**H1-2 (Histone H2B) in Canis lupus**

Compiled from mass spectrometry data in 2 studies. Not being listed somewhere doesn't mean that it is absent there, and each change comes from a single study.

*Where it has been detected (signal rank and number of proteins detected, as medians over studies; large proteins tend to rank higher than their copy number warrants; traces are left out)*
SI-6 cells (Canis lupus familiaris with Influenza A virus) [no. 20 of 1300 (1 study)]
MDCK cells (Canis lupus familiaris with Influenza A virus) [no. 20 of 1300 (1 study)]
cerebrospinal fluid [no. 81 of 1000 (1 study)]

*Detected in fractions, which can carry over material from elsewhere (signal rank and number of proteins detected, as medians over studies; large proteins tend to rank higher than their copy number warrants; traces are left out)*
cerebrospinal fluid, extracellular vesicles [no. 27 of 1300 (1 study)]
cerebrospinal fluid, SEC fraction 4 [no. 29 of 1100 (1 study)]
cerebrospinal fluid, depleted of abundant proteins [no. 79 of 1100 (1 study)]
cerebrospinal fluid, SEC fraction 5 [no. 160 of 1200 (1 study)]

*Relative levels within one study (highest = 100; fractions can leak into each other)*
fractions of cerebrospinal fluid: SEC fraction 4 100, extracellular vesicles 67, depleted of abundant proteins 24, whole 24, down to SEC fraction 5 4

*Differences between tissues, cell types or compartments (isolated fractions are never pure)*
pooled cerebrospinal fluid from dogs | SEC fraction 3 (EV-enriched) vs intact CSF | 2.4x higher (n=3)
pooled cerebrospinal fluid from dogs | SEC fraction 3 vs SEC fraction 5 | 11x higher (n=3)